GALNT3, Polypeptide N-acetylgalactosaminyltransferase, Canis lupus

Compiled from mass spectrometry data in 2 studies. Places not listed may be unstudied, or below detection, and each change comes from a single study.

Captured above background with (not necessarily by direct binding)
  claudin 12 pull-down vs GFP alone [anti-GFP pull-downs from MDCK-C7 cells expressing tagged human claudins or GFP]: 2.3× (n=4)
  claudin 15 pull-down vs GFP alone [anti-GFP pull-downs from MDCK-C7 cells expressing tagged human claudins or GFP]: 3× (n=4)

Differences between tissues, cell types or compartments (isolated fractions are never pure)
  duodenum vs stomach [gastrointestinal mucus from dogs]: quantified only in Stomach (n=2)